**TMPPE (Transmembrane protein with metallophosphoesterase domain), Sus scrofa [A0A287ATG0]**

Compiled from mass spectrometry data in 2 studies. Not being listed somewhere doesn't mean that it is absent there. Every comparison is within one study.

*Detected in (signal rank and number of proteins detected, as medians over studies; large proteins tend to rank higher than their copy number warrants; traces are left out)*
proximal colon — rank 1500 of 3500 (1 study)
distal colon — rank 2000 of 3200 (1 study)
anterior pituitary cells — rank 4400 of 6400 (1 study)